## S65-phosphorylated ubiquitin versus unmodified ubiquitin as bait in human HEK293T cell extract

Strep-tagged ubiquitin phosphorylated at serine 65, the modification PINK1 installs during mitochondrial quality control, was compared with unmodified ubiquitin for the proteins each captures from HEK293T whole-cell extract. Bound proteins were identified by label-free mass spectrometry. Phosphorylation at S65 alters ubiquitin's conformational dynamics and can change how ubiquitin-binding proteins recognize it.

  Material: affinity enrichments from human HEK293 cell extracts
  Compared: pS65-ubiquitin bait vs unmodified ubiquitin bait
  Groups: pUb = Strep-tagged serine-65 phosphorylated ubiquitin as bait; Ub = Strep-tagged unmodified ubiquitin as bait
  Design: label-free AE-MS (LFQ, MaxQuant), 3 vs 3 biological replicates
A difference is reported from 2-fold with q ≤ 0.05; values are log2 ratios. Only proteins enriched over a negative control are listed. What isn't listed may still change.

Of 391 proteins compared, none was higher and 43 lower in “pUb” than in “Ub”.

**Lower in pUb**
Symbol	Protein name	Log2 ratio	Consistent replicates
USP9X	Ubiquitin carboxyl-terminal hydrolase 9X	-3.9	3/3
USP15	Ubiquitin carboxyl-terminal hydrolase 15	-3.3	3/3
PSMD10	26S proteasome non-ATPase regulatory subunit 10	-2.8	2/2
PSMD12	26S proteasome non-ATPase regulatory subunit 12	-2.6	3/3
USP24	Ubiquitin carboxyl-terminal hydrolase 24	-2.5	3/3
UCHL5	Ubiquitin carboxyl-terminal hydrolase isozyme L5	-2.4	3/3
PSMD3	26S proteasome non-ATPase regulatory subunit 3	-2.4	3/3
OTUD5	OTU domain-containing protein 5	-2.4	3/3
PSMC5	26S proteasome regulatory subunit 8	-2.2	3/3
PSMC2	26S proteasome regulatory subunit 7	-2.2	3/3
PSMC6	26S proteasome regulatory subunit 10B	-2.1	3/3
HECTD1	E3 ubiquitin-protein ligase HECTD1	-2.1	3/3
PSMB7	Proteasome subunit beta type-7	-2.0	3/3
PSMC1	26S proteasome regulatory subunit 4	-2.0	3/3
PSMD1	26S proteasome non-ATPase regulatory subunit 1	-2.0	3/3
PSMD14	26S proteasome non-ATPase regulatory subunit 14	-1.9	3/3
PSMC3	26S proteasome regulatory subunit 6A	-1.9	3/3
PSMD13	26S proteasome non-ATPase regulatory subunit 13	-1.9	3/3
PSMD6	26S proteasome non-ATPase regulatory subunit 6	-1.9	3/3
PSMB5	Proteasome subunit beta type-5	-1.8	3/3
PSMC4	26S proteasome regulatory subunit 6B	-1.8	3/3
PSMD7	26S proteasome non-ATPase regulatory subunit 7	-1.8	3/3
PSMD11	26S proteasome non-ATPase regulatory subunit 11	-1.8	3/3
PSMD4	26S proteasome non-ATPase regulatory subunit 4	-1.8	3/3
PSMD2	26S proteasome non-ATPase regulatory subunit 2	-1.8	3/3
RAD23B	UV excision repair protein RAD23 homolog B	-1.8	3/3
PSMA4	Proteasome subunit alpha type-4	-1.6	3/3
RAD18	E3 ubiquitin-protein ligase RAD18	-1.4	3/3
PSMA7	Proteasome subunit alpha type-7	-1.4	3/3
ARIH1	E3 ubiquitin-protein ligase ARIH1	-1.3	3/3
PSMA2	Proteasome subunit alpha type-2	-1.2	3/3
PSMA3	Proteasome subunit alpha type-3	-1.2	3/3
HUWE1	E3 ubiquitin-protein ligase HUWE1	-1.2	3/3
PSMB3	Proteasome subunit beta type-3	-1.2	3/3
PSMB4	Proteasome subunit beta type-4	-1.2	3/3
PSMA5	Proteasome subunit alpha type-5	-1.1	3/3
PSMA1	Proteasome subunit alpha type-1	-1.1	3/3
PSMA6	Proteasome subunit alpha type-6	-1.1	3/3
TIMM8B	Mitochondrial import inner membrane translocase subunit Tim8 B	-1.1	3/3
PSMB1	Proteasome subunit beta type-1	-1.1	3/3
TIMM13	Mitochondrial import inner membrane translocase subunit Tim13	-1.0	3/3

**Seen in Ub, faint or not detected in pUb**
Gene	Description	Replicates detected
UBE3C	Ubiquitin-protein ligase E3C	3/3
TOM1L2	TOM1-like protein 2	3/3

Subunits of the 26S proteasome, both the regulatory particle (PSMC and PSMD proteins) and the core (PSMA and PSMB proteins), are captured less by phosphorylated ubiquitin. So are the shuttle factor RAD23B and several deubiquitinases, including USP9X, USP15, USP24, UCHL5 and OTUD5. This suggests that S65 phosphorylation weakens ubiquitin recognition by the proteasome and some deubiquitinases in this in vitro capture.